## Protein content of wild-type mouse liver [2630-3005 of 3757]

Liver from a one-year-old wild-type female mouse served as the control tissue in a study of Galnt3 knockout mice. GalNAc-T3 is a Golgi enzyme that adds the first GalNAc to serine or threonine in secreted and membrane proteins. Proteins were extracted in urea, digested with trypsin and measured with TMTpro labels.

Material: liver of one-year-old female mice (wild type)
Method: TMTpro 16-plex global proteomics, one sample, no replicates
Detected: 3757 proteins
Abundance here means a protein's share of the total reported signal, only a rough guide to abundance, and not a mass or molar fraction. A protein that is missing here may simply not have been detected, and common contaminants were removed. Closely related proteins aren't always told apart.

| rank | gene | name | share (ppm) |
| --- | --- | --- | --- |
| 2630 | Msh2 | DNA mismatch repair protein Msh2 | 20 |
| 2631 | Nup50 | Nuclear pore complex protein Nup50 | 20 |
| 2632 | Vps33b | Vacuolar protein sorting-associated protein 33B | 20 |
| 2633 | Map7 | Ensconsin | 20 |
| 2634 | Edc4 | Enhancer of mRNA-decapping protein 4 | 20 |
| 2635 | Mapk9 | Mitogen-activated protein kinase 9 | 20 |
| 2636 | Gtf2i | General transcription factor II-I | 20 |
| 2637 | Adgre5 | Adhesion G protein-coupled receptor E5 | 20 |
| 2638 | Apbb1ip | Amyloid beta A4 precursor protein-binding family B member 1-interacting protein | 20 |
| 2639 | Zpr1 | Zinc finger protein ZPR1 | 20 |
| 2640 | Cbx5 | Chromobox protein homolog 5 | 20 |
| 2641 | Chmp1a | Charged multivesicular body protein 1a | 20 |
| 2642 | Lclat1 | Lysocardiolipin acyltransferase 1 | 20 |
| 2643 | Pam | Peptidyl-glycine alpha-amidating monooxygenase | 20 |
| 2644 | Rpl19 | Large ribosomal subunit protein eL19 | 20 |
| 2645 | Hypk | Huntingtin-interacting protein K | 20 |
| 2646 | Abhd12 | Lysophosphatidylserine lipase ABHD12 | 20 |
| 2647 | Sms | Spermine synthase | 20 |
| 2648 | Mindy1 | Ubiquitin carboxyl-terminal hydrolase MINDY-1 | 20 |
| 2649 | Arhgef2 | Rho guanine nucleotide exchange factor 2 | 20 |
| 2650 | Bola2 | BolA-like protein 2 | 20 |
| 2651 | Ppil1 | Peptidyl-prolyl cis-trans isomerase-like 1 | 20 |
| 2652 | Gripap1 | GRIP1-associated protein 1 | 20 |
| 2653 | Sash3 | SAM and SH3 domain-containing protein 3 | 20 |
| 2654 | Coq5 | 2-methoxy-6-polyprenyl-1,4-benzoquinol methylase, mitochondrial | 20 |
| 2655 | Zranb2 | Zinc finger Ran-binding domain-containing protein 2 | 20 |
| 2656 | Spart | Spartin | 20 |
| 2657 | Rab27b | Ras-related protein Rab-27B | 20 |
| 2658 | Cyp4a10 | Cytochrome P450 4A10 | 20 |
| 2659 | Pym1 | Partner of Y14 and mago | 20 |
| 2660 | Parp4 | Protein mono-ADP-ribosyltransferase PARP4 | 20 |
| 2661 | Pnpla6 | Patatin-like phospholipase domain-containing protein 6 | 20 |
| 2662 | Hdac6 | Protein deacetylase HDAC6 | 20 |
| 2663 | Alkbh5 | RNA demethylase ALKBH5 | 20 |
| 2664 | Vps13a | Intermembrane lipid transfer protein VPS13A | 20 |
| 2665 | Aifm2 | Ferroptosis suppressor protein 1 | 20 |
| 2666 | Mtif2 | Translation initiation factor IF-2, mitochondrial | 20 |
| 2667 | Tmem11 | Transmembrane protein 11, mitochondrial | 20 |
| 2668 | Stag2 | Cohesin subunit SA-2 | 20 |
| 2669 | Abca8b | ABC-type organic anion transporter ABCA8B | 20 |
| 2670 | Aaas | Aladin | 20 |
| 2671 | Ankle2 | Ankyrin repeat and LEM domain-containing protein 2 | 20 |
| 2672 | Dapk2 | Death-associated protein kinase 2 | 20 |
| 2673 | Cyp17a1 | Steroid 17-alpha-hydroxylase/17,20 lyase | 20 |
| 2674 | Cc2d1b | Coiled-coil and C2 domain-containing protein 1B | 19 |
| 2675 | Wdr12 | Ribosome biogenesis protein WDR12 | 19 |
| 2676 | Cfp | Properdin | 19 |
| 2677 | Sppl2a | Signal peptide peptidase-like 2A | 19 |
| 2678 | Rab4b | Ras-related protein Rab-4B | 19 |
| 2679 | Aqp1 | Aquaporin-1 | 19 |
| 2680 | Emb | Embigin | 19 |
| 2681 | Vps51 | Vacuolar protein sorting-associated protein 51 homolog | 19 |
| 2682 | Casp1 | Caspase-1 | 19 |
| 2683 | Cstf3 | Cleavage stimulation factor subunit 3 | 19 |
| 2684 | Trappc3 | Trafficking protein particle complex subunit 3 | 19 |
| 2685 | Prkg1 | cGMP-dependent protein kinase 1 | 19 |
| 2686 | Vps37b | Vacuolar protein sorting-associated protein 37B | 19 |
| 2687 | Ehbp1 | EH domain-binding protein 1 | 19 |
| 2688 | Arsb | Arylsulfatase B | 19 |
| 2689 | Fhip2a | FHF complex subunit HOOK interacting protein 2A | 19 |
| 2690 | Ndufaf1 | Complex I intermediate-associated protein 30, mitochondrial | 19 |
| 2691 | Agps | Alkyldihydroxyacetonephosphate synthase, peroxisomal | 19 |
| 2692 | Osgep | tRNA N6-adenosine threonylcarbamoyltransferase | 19 |
| 2693 | Lyplal1 | Lysophospholipase-like protein 1 | 19 |
| 2694 | Lnpk | Endoplasmic reticulum junction formation protein lunapark | 19 |
| 2695 | Cep131 | Centrosomal protein of 131 kDa | 19 |
| 2696 | Elp3 | Elongator complex protein 3 | 19 |
| 2697 | Rpa3 | Replication protein A 14 kDa subunit | 19 |
| 2698 | F12 | Coagulation factor XII | 19 |
| 2699 | Atrx | Transcriptional regulator ATRX | 19 |
| 2700 | Itga8 | Integrin alpha-8 | 19 |
| 2701 | Kcmf1 | E3 ubiquitin-protein ligase KCMF1 | 19 |
| 2702 | Stx8 | Syntaxin-8 | 19 |
| 2703 | Wdr18 | WD repeat-containing protein 18 | 19 |
| 2704 | Coro2a | Coronin-2A | 19 |
| 2705 | Nup210 | Nuclear pore membrane glycoprotein 210 | 19 |
| 2706 | Rab22a | Ras-related protein Rab-22A | 19 |
| 2707 | Ttc39b | Tetratricopeptide repeat protein 39B | 19 |
| 2708 | Eloc | Elongin-C | 19 |
| 2709 | Cox15 | Heme A synthase COX15 | 19 |
| 2710 | Cggbp1 | CGG triplet repeat-binding protein 1 | 19 |
| 2711 | Src | Proto-oncogene tyrosine-protein kinase Src | 19 |
| 2712 | Skt | Sickle tail protein | 19 |
| 2713 | Eng | Endoglin | 19 |
| 2714 | Gvin1 | Interferon-induced very large GTPase 1 | 19 |
| 2715 | Timm8b | Mitochondrial import inner membrane translocase subunit Tim8 B | 19 |
| 2716 | Mrpl41 | Large ribosomal subunit protein mL41 | 19 |
| 2717 | Eml1 | Echinoderm microtubule-associated protein-like 1 | 19 |
| 2718 | Tp53rkb | EKC/KEOPS complex subunit Tp53rkb | 19 |
| 2719 | C1qb | Complement C1q subcomponent subunit B | 19 |
| 2720 | Fmr1 | Fragile X messenger ribonucleoprotein 1 | 19 |
| 2721 | Shpk | Sedoheptulokinase | 19 |
| 2722 | Msrb2 | Methionine-R-sulfoxide reductase B2, mitochondrial | 19 |
| 2723 | Nif3l1 | NIF3-like protein 1 | 19 |
| 2724 | Nup54 | Nuclear pore complex protein Nup54 | 19 |
| 2725 | Agap3 | Arf-GAP with GTPase, ANK repeat and PH domain-containing protein 3 | 19 |
| 2726 | Cacna2d3 | Voltage-dependent calcium channel subunit alpha-2/delta-3 | 19 |
| 2727 | Acap2 | Arf-GAP with coiled-coil, ANK repeat and PH domain-containing protein 2 | 19 |
| 2728 | Rnaset2a | Ribonuclease T2-A | 19 |
| 2729 | Mrpl1 | Large ribosomal subunit protein uL1m | 18 |
| 2730 | Cdc73 | Parafibromin | 18 |
| 2731 | Cpm | Carboxypeptidase M | 18 |
| 2732 | Ncf4 | Neutrophil cytosol factor 4 | 18 |
| 2733 | Wdfy3 | WD repeat and FYVE domain-containing protein 3 | 18 |
| 2734 | Gp1ba | Platelet glycoprotein Ib alpha chain | 18 |
| 2735 | Ccdc88a | Girdin | 18 |
| 2736 | Nck1 | SH2/SH3 adapter protein Nck1 | 18 |
| 2737 | Zcchc8 | Zinc finger CCHC domain-containing protein 8 | 18 |
| 2738 | Q8C3W1 | Uncharacterized protein C1orf198 homolog | 18 |
| 2739 | Vps18 | Vacuolar protein sorting-associated protein 18 homolog | 18 |
| 2740 | Ada | Adenosine deaminase | 18 |
| 2741 | Ano10 | Anoctamin-10 | 18 |
| 2742 | Asap1 | Arf-GAP with SH3 domain, ANK repeat and PH domain-containing protein 1 | 18 |
| 2743 | Cd2bp2 | CD2 antigen cytoplasmic tail-binding protein 2 | 18 |
| 2744 | Plcg2 | 1-phosphatidylinositol 4,5-bisphosphate phosphodiesterase gamma-2 | 18 |
| 2745 | Deptor | DEP domain-containing mTOR-interacting protein | 18 |
| 2746 | Cdc42bpg | Serine/threonine-protein kinase MRCK gamma | 18 |
| 2747 | Rad21 | Double-strand-break repair protein rad21 homolog | 18 |
| 2748 | Pten | Phosphatidylinositol 3,4,5-trisphosphate 3-phosphatase and dual-specificity protein phosphatase PTEN | 18 |
| 2749 | Wdr75 | WD repeat-containing protein 75 | 18 |
| 2750 | Tomm22 | Mitochondrial import receptor subunit TOM22 homolog | 18 |
| 2751 | Cdhr5 | Cadherin-related family member 5 | 18 |
| 2752 | Arhgef6 | Rho guanine nucleotide exchange factor 6 | 18 |
| 2753 | Ube2l6 | Ubiquitin/ISG15-conjugating enzyme E2 L6 | 18 |
| 2754 | Osbpl6 | Oxysterol-binding protein-related protein 6 | 18 |
| 2755 | Lgals3bp | Galectin-3-binding protein | 18 |
| 2756 | Ufsp2 | Ufm1-specific protease 2 | 18 |
| 2757 | Plxnb1 | Plexin-B1 | 18 |
| 2758 | Asap2 | Arf-GAP with SH3 domain, ANK repeat and PH domain-containing protein 2 | 18 |
| 2759 | Pdcd10 | Programmed cell death protein 10 | 18 |
| 2760 | Ctps1 | CTP synthase 1 | 18 |
| 2761 | Erc2 | ERC protein 2 | 18 |
| 2762 | Abcd2 | ATP-binding cassette sub-family D member 2 | 18 |
| 2763 | Chmp4b | Charged multivesicular body protein 4b | 18 |
| 2764 | Slc35b2 | Adenosine 3'-phospho 5'-phosphosulfate transporter 1 | 18 |
| 2765 | Nt5c2 | Cytosolic purine 5'-nucleotidase | 18 |
| 2766 | Smchd1 | Structural maintenance of chromosomes flexible hinge domain-containing protein 1 | 18 |
| 2767 | Myo1e | Unconventional myosin-Ie | 18 |
| 2768 | Acacb | Acetyl-CoA carboxylase 2 | 18 |
| 2769 | Tut7 | Terminal uridylyltransferase 7 | 18 |
| 2770 | Bcr | Breakpoint cluster region protein | 18 |
| 2771 | Trappc10 | Trafficking protein particle complex subunit 10 | 18 |
| 2772 | Timmdc1 | Complex I assembly factor TIMMDC1, mitochondrial | 18 |
| 2773 | Nudcd2 | NudC domain-containing protein 2 | 18 |
| 2774 | Bicd2 | Protein bicaudal D homolog 2 | 17 |
| 2775 | Rcc1 | Regulator of chromosome condensation | 17 |
| 2776 | Ppfibp1 | Liprin-beta-1 | 17 |
| 2777 | Stx16 | Syntaxin-16 | 17 |
| 2778 | Inf2 | Inverted formin-2 | 17 |
| 2779 | Anks1b | Ankyrin repeat and sterile alpha motif domain-containing protein 1B | 17 |
| 2780 | Ptpra | Receptor-type tyrosine-protein phosphatase alpha | 17 |
| 2781 | Agpat1 | 1-acyl-sn-glycerol-3-phosphate acyltransferase alpha | 17 |
| 2782 | Daam1 | Disheveled-associated activator of morphogenesis 1 | 17 |
| 2783 | Denr | Density-regulated protein | 17 |
| 2784 | Dcaf11 | DDB1- and CUL4-associated factor 11 | 17 |
| 2785 | Ubr1 | E3 ubiquitin-protein ligase UBR1 | 17 |
| 2786 | Thnsl1 | Threonine synthase-like 1 | 17 |
| 2787 | Abcc9 | ATP-binding cassette sub-family C member 9 | 17 |
| 2788 | Selenoo | Protein adenylyltransferase SelO, mitochondrial | 17 |
| 2789 | Nae1 | NEDD8-activating enzyme E1 regulatory subunit | 17 |
| 2790 | Snw1 | SNW domain-containing protein 1 | 17 |
| 2791 | Praf2 | PRA1 family protein 2 | 17 |
| 2792 | Mrpl28 | Large ribosomal subunit protein bL28m | 17 |
| 2793 | Wapl | Wings apart-like protein homolog | 17 |
| 2794 | Emc3 | ER membrane protein complex subunit 3 | 17 |
| 2795 | Sel1l | Protein sel-1 homolog 1 | 17 |
| 2796 | Thoc2 | THO complex subunit 2 | 17 |
| 2797 | Ago2 | Protein argonaute-2 | 17 |
| 2798 | Efl1 | Elongation factor-like GTPase 1 | 17 |
| 2799 | Slc22a1 | Solute carrier family 22 member 1 | 17 |
| 2800 | Lsm14a | Protein LSM14 homolog A | 17 |
| 2801 | Tex264 | Testis-expressed protein 264 homolog | 17 |
| 2802 | Rrm1 | Ribonucleoside-diphosphate reductase large subunit | 17 |
| 2803 | Cdc42ep4 | Cdc42 effector protein 4 | 17 |
| 2804 | Wdr13 | WD repeat-containing protein 13 | 17 |
| 2805 | Trappc13 | Trafficking protein particle complex subunit 13 | 17 |
| 2806 | Gbp3 | Guanylate-binding protein 3 | 17 |
| 2807 | Pi4k2a | Phosphatidylinositol 4-kinase type 2-alpha | 17 |
| 2808 | Wasl | Actin nucleation-promoting factor WASL | 17 |
| 2809 | Stxbp5 | Syntaxin-binding protein 5 | 17 |
| 2810 | Nudt5 | ADP-sugar pyrophosphatase | 17 |
| 2811 | Trappc11 | Trafficking protein particle complex subunit 11 | 17 |
| 2812 | Cdk2 | Cyclin-dependent kinase 2 | 17 |
| 2813 | Slc25a51 | Mitochondrial nicotinamide adenine dinucleotide transporter SLC25A51 | 17 |
| 2814 | Lrrc8a | Volume-regulated anion channel subunit LRRC8A | 17 |
| 2815 | Ranbp3 | Ran-binding protein 3 | 16 |
| 2816 | Akap13 | A-kinase anchor protein 13 | 16 |
| 2817 | Mrpl15 | Large ribosomal subunit protein uL15m | 16 |
| 2818 | Nedd4l | E3 ubiquitin-protein ligase NEDD4-like | 16 |
| 2819 | Csrp2 | Cysteine and glycine-rich protein 2 | 16 |
| 2820 | Larp4 | La-related protein 4 | 16 |
| 2821 | Dhx36 | ATP-dependent DNA/RNA helicase DHX36 | 16 |
| 2822 | Snrpf | Small nuclear ribonucleoprotein F | 16 |
| 2823 | F5 | Coagulation factor V | 16 |
| 2824 | Ggh | Gamma-glutamyl hydrolase | 16 |
| 2825 | Itm2b | Integral membrane protein 2B | 16 |
| 2826 | Adprh | ADP-ribosylhydrolase ARH1 | 16 |
| 2827 | Chmp7 | Charged multivesicular body protein 7 | 16 |
| 2828 | Rprd2 | Regulation of nuclear pre-mRNA domain-containing protein 2 | 16 |
| 2829 | Ripor1 | Rho family-interacting cell polarization regulator 1 | 16 |
| 2830 | Vav1 | Proto-oncogene vav | 16 |
| 2831 | Nxf1 | Nuclear RNA export factor 1 | 16 |
| 2832 | Ugt1a7 | UDP-glucuronosyltransferase 1A7 | 16 |
| 2833 | Rbm22 | Pre-mRNA-splicing factor RBM22 | 16 |
| 2834 | Tram1 | Translocating chain-associated membrane protein 1 | 16 |
| 2835 | Mrps11 | Small ribosomal subunit protein uS11m | 16 |
| 2836 | Pigk | GPI-anchor transamidase | 16 |
| 2837 | Smarce1 | SWI/SNF-related matrix-associated actin-dependent regulator of chromatin subfamily E member 1 | 16 |
| 2838 | Nmnat3 | Nicotinamide/nicotinic acid mononucleotide adenylyltransferase 3 | 16 |
| 2839 | Cnpy4 | Protein canopy homolog 4 | 16 |
| 2840 | Ubl4a | Ubiquitin-like protein 4A | 16 |
| 2841 | Dctn3 | Dynactin subunit 3 | 16 |
| 2842 | Eif4g3 | Eukaryotic translation initiation factor 4 gamma 3 | 16 |
| 2843 | Ndel1 | Nuclear distribution protein nudE-like 1 | 16 |
| 2844 | Ctbp2 | C-terminal-binding protein 2 | 16 |
| 2845 | Myo7b | Unconventional myosin-VIIb | 16 |
| 2846 | Isg15 | Ubiquitin-like protein ISG15 | 16 |
| 2847 | Ppig | Peptidyl-prolyl cis-trans isomerase G | 16 |
| 2848 | C1qc | Complement C1q subcomponent subunit C | 16 |
| 2849 | Cert1 | Ceramide transfer protein | 16 |
| 2850 | Gabbr1 | Gamma-aminobutyric acid type B receptor subunit 1 | 16 |
| 2851 | Csnk2a2 | Casein kinase II subunit alpha' | 16 |
| 2852 | Rpia | Ribose-5-phosphate isomerase | 16 |
| 2853 | Ces2c | Acylcarnitine hydrolase | 16 |
| 2854 | Akap8 | A-kinase anchor protein 8 | 16 |
| 2855 | Tmem126b | Complex I assembly factor TMEM126B, mitochondrial | 16 |
| 2856 | Xpo5 | Exportin-5 | 16 |
| 2857 | Mad1l1 | Mitotic spindle assembly checkpoint protein MAD1 | 16 |
| 2858 | Cyth1 | Cytohesin-1 | 16 |
| 2859 | Dnajc10 | DnaJ homolog subfamily C member 10 | 16 |
| 2860 | Ubxn4 | UBX domain-containing protein 4 | 16 |
| 2861 | Qki | KH domain-containing RNA-binding protein QKI | 16 |
| 2862 | Tmem126a | Transmembrane protein 126A | 16 |
| 2863 | Zc3h13 | Zinc finger CCCH domain-containing protein 13 | 16 |
| 2864 | Dock1 | Dedicator of cytokinesis protein 1 | 16 |
| 2865 | Rhoc | Rho-related GTP-binding protein RhoC | 16 |
| 2866 | Itgam | Integrin alpha-M | 16 |
| 2867 | Pawr | PRKC apoptosis WT1 regulator protein | 15 |
| 2868 | Fndc3a | Fibronectin type-III domain-containing protein 3A | 15 |
| 2869 | Vps33a | Vacuolar protein sorting-associated protein 33A | 15 |
| 2870 | Manba | Beta-mannosidase | 15 |
| 2871 | F10 | Coagulation factor X | 15 |
| 2872 | Epx | Eosinophil peroxidase | 15 |
| 2873 | Sparc | SPARC | 15 |
| 2874 | P2rx4 | P2X purinoceptor 4 | 15 |
| 2875 | Dock6 | Dedicator of cytokinesis protein 6 | 15 |
| 2876 | Gadd45gip1 | Large ribosomal subunit protein mL64 | 15 |
| 2877 | Ampd3 | AMP deaminase 3 | 15 |
| 2878 | Cpped1 | Serine/threonine-protein phosphatase CPPED1 | 15 |
| 2879 | Lyrm4 | LYR motif-containing protein 4 | 15 |
| 2880 | Rps28 | Small ribosomal subunit protein eS28 | 15 |
| 2881 | Mrpl53 | Large ribosomal subunit protein mL53 | 15 |
| 2882 | Mtfp1 | Mitochondrial fission process protein 1 | 15 |
| 2883 | Shfl | Shiftless antiviral inhibitor of ribosomal frameshifting protein homolog | 15 |
| 2884 | Golm1 | Golgi membrane protein 1 | 15 |
| 2885 | Trio | Triple functional domain protein | 15 |
| 2886 | Tmem87a | Transmembrane protein 87A | 15 |
| 2887 | Rcn1 | Reticulocalbin-1 | 15 |
| 2888 | Bcs1l | Mitochondrial chaperone BCS1 | 15 |
| 2889 | Clns1a | Methylosome subunit pICln | 15 |
| 2890 | Thrsp | Thyroid hormone-inducible hepatic protein | 15 |
| 2891 | Dennd3 | DENN domain-containing protein 3 | 15 |
| 2892 | Ntrk2 | BDNF/NT-3 growth factors receptor | 15 |
| 2893 | Aup1 | Lipid droplet-regulating VLDL assembly factor AUP1 | 15 |
| 2894 | Slc14a1 | Urea transporter 1 | 15 |
| 2895 | Polr2h | DNA-directed RNA polymerases I, II, and III subunit RPABC3 | 15 |
| 2896 | Zc3h4 | Zinc finger CCCH domain-containing protein 4 | 15 |
| 2897 | Acsl3 | Fatty acid CoA ligase Acsl3 | 15 |
| 2898 | Zbtb8os | Protein archease | 15 |
| 2899 | Mrpl50 | Large ribosomal subunit protein mL50 | 15 |
| 2900 | Aars2 | Alanine--tRNA ligase, mitochondrial | 15 |
| 2901 | Gtf2a1 | Transcription initiation factor IIA subunit 1 | 15 |
| 2902 | Rbm10 | RNA-binding protein 10 | 15 |
| 2903 | Grn | Progranulin | 15 |
| 2904 | Ift88 | Intraflagellar transport protein 88 homolog | 15 |
| 2905 | Cpn1 | Carboxypeptidase N catalytic chain | 15 |
| 2906 | Bag5 | BAG family molecular chaperone regulator 5 | 15 |
| 2907 | Kgd4 | Alpha-ketoglutarate dehydrogenase component 4 | 15 |
| 2908 | Stam2 | Signal transducing adapter molecule 2 | 15 |
| 2909 | Akt2 | RAC-beta serine/threonine-protein kinase | 15 |
| 2910 | Bles03 | UPF0696 protein C11orf68 homolog | 15 |
| 2911 | Elp1 | Elongator complex protein 1 | 15 |
| 2912 | Brox | BRO1 domain-containing protein BROX | 15 |
| 2913 | Cstf1 | Cleavage stimulation factor subunit 1 | 15 |
| 2914 | Ccdc6 | Coiled-coil domain-containing protein 6 | 15 |
| 2915 | Tbcel | Tubulin-specific chaperone cofactor E-like protein | 15 |
| 2916 | Tbl2 | Transducin beta-like protein 2 | 15 |
| 2917 | Ppip5k2 | Inositol hexakisphosphate and diphosphoinositol-pentakisphosphate kinase 2 | 15 |
| 2918 | Tango2 | Transport and Golgi organization 2 homolog | 15 |
| 2919 | Pafah1b3 | Platelet-activating factor acetylhydrolase IB subunit alpha1 | 14 |
| 2920 | Safb | Scaffold attachment factor B1 | 14 |
| 2921 | Dock3 | Dedicator of cytokinesis protein 3 | 14 |
| 2922 | Commd10 | COMM domain-containing protein 10 | 14 |
| 2923 | Mcat | Malonyl-CoA-acyl carrier protein transacylase, mitochondrial | 14 |
| 2924 | Ctsl | Procathepsin L | 14 |
| 2925 | Clmn | Calmin | 14 |
| 2926 | Mcee | Methylmalonyl-CoA epimerase, mitochondrial | 14 |
| 2927 | Uap1 | UDP-N-acetylhexosamine pyrophosphorylase | 14 |
| 2928 | Reps1 | RalBP1-associated Eps domain-containing protein 1 | 14 |
| 2929 | Acbd3 | Golgi resident protein GCP60 | 14 |
| 2930 | Rasgrp2 | RAS guanyl-releasing protein 2 | 14 |
| 2931 | Tiprl | TIP41-like protein | 14 |
| 2932 | Fmnl2 | Formin-like protein 2 | 14 |
| 2933 | Mrpl9 | Large ribosomal subunit protein bL9m | 14 |
| 2934 | Nova1 | RNA-binding protein Nova-1 | 14 |
| 2935 | Ltbp1 | Latent-transforming growth factor beta-binding protein 1 | 14 |
| 2936 | Lsm6 | U6 snRNA-associated Sm-like protein LSm6 | 14 |
| 2937 | Wipi2 | WD repeat domain phosphoinositide-interacting protein 2 | 14 |
| 2938 | Vps37c | Vacuolar protein sorting-associated protein 37C | 14 |
| 2939 | Kpna6 | Importin subunit alpha-7 | 14 |
| 2940 | Scamp3 | Secretory carrier-associated membrane protein 3 | 14 |
| 2941 | Cd180 | CD180 antigen | 14 |
| 2942 | Upf2 | Regulator of nonsense transcripts 2 | 14 |
| 2943 | Slc16a10 | Monocarboxylate transporter 10 | 14 |
| 2944 | Mical3 | [F-actin]-monooxygenase MICAL3 | 14 |
| 2945 | Csnk1a1 | Casein kinase I isoform alpha | 14 |
| 2946 | Aldh3b1 | Aldehyde dehydrogenase family 3 member B1 | 14 |
| 2947 | Atp6ap1 | V-type proton ATPase subunit S1 | 14 |
| 2948 | Plxnc1 | Plexin-C1 | 14 |
| 2949 | Pank2 | Pantothenate kinase 2, mitochondrial | 14 |
| 2950 | Mtch1 | Mitochondrial carrier homolog 1 | 14 |
| 2951 | Lims2 | LIM and senescent cell antigen-like-containing domain protein 2 | 14 |
| 2952 | Stx3 | Syntaxin-3 | 14 |
| 2953 | Svil | Supervillin | 14 |
| 2954 | Ubqln4 | Ubiquilin-4 | 14 |
| 2955 | Thumpd3 | tRNA (guanine(6)-N(2))-methyltransferase THUMP3 | 14 |
| 2956 | Trnt1 | CCA tRNA nucleotidyltransferase 1, mitochondrial | 14 |
| 2957 | P01800 | Ig heavy chain V-III region T957 | 14 |
| 2958 | Smarca4 | SWI/SNF-related matrix-associated actin-dependent regulator of chromatin subfamily A member 4 | 14 |
| 2959 | Mrpl40 | Large ribosomal subunit protein mL40 | 14 |
| 2960 | Nhp2 | H/ACA ribonucleoprotein complex subunit 2 | 14 |
| 2961 | Cyb5d2 | Neuferricin | 14 |
| 2962 | Wnk1 | Serine/threonine-protein kinase WNK1 | 14 |
| 2963 | Supt6h | Transcription elongation factor SPT6 | 14 |
| 2964 | Tap2 | Antigen peptide transporter 2 | 14 |
| 2965 | Slc12a6 | Solute carrier family 12 member 6 | 14 |
| 2966 | Plscr3 | Phospholipid scramblase 3 | 14 |
| 2967 | Sqstm1 | Sequestosome-1 | 14 |
| 2968 | Tatdn1 | Deoxyribonuclease TATDN1 | 14 |
| 2969 | Prorsd1 | Prolyl-tRNA synthetase associated domain-containing protein 1 | 14 |
| 2970 | Cyp4v2 | Cytochrome P450 4V2 | 14 |
| 2971 | Plbd1 | Phospholipase B-like 1 | 14 |
| 2972 | Tigar | Fructose-2,6-bisphosphatase TIGAR | 14 |
| 2973 | Dtymk | Thymidylate kinase | 14 |
| 2974 | Rraga | Ras-related GTP-binding protein A | 14 |
| 2975 | Mrpl13 | Large ribosomal subunit protein uL13m | 14 |
| 2976 | Mta1 | Metastasis-associated protein MTA1 | 14 |
| 2977 | Adap2 | Arf-GAP with dual PH domain-containing protein 2 | 14 |
| 2978 | Ugt3a1 | UDP-glucuronosyltransferase 3A1 | 14 |
| 2979 | Acot11 | Acyl-coenzyme A thioesterase 11 | 14 |
| 2980 | Chid1 | Chitinase domain-containing protein 1 | 14 |
| 2981 | Alox12 | Polyunsaturated fatty acid lipoxygenase ALOX12 | 13 |
| 2982 | Mcm2 | DNA replication licensing factor MCM2 | 13 |
| 2983 | Chga | Chromogranin-A | 13 |
| 2984 | Vps35l | VPS35 endosomal protein-sorting factor-like | 13 |
| 2985 | Itfg1 | T-cell immunomodulatory protein | 13 |
| 2986 | Stk10 | Serine/threonine-protein kinase 10 | 13 |
| 2987 | Gpsm1 | G-protein-signaling modulator 1 | 13 |
| 2988 | Epn2 | Epsin-2 | 13 |
| 2989 | Guf1 | Translation factor Guf1, mitochondrial | 13 |
| 2990 | Slc12a9 | Solute carrier family 12 member 9 | 13 |
| 2991 | Trip12 | E3 ubiquitin-protein ligase TRIP12 | 13 |
| 2992 | Arl6 | ADP-ribosylation factor-like protein 6 | 13 |
| 2993 | Efr3b | Protein EFR3 homolog B | 13 |
| 2994 | Shoc2 | Leucine-rich repeat protein SHOC-2 | 13 |
| 2995 | Gnpat | Dihydroxyacetone phosphate acyltransferase | 13 |
| 2996 | Arhgap18 | Rho GTPase-activating protein 18 | 13 |
| 2997 | Ppm1h | Protein phosphatase 1H | 13 |
| 2998 | Prkaa1 | 5'-AMP-activated protein kinase catalytic subunit alpha-1 | 13 |
| 2999 | Pqbp1 | Polyglutamine-binding protein 1 | 13 |
| 3000 | Dclk2 | Serine/threonine-protein kinase DCLK2 | 13 |
| 3001 | Pon2 | Serum paraoxonase/arylesterase 2 | 13 |
| 3002 | Sco1 | Protein SCO1 homolog, mitochondrial | 13 |
| 3003 | Fam120c | Constitutive coactivator of PPAR-gamma-like protein 2 | 13 |
| 3004 | Tmem38b | Trimeric intracellular cation channel type B | 13 |
| 3005 | Eml4 | Echinoderm microtubule-associated protein-like 4 | 13 |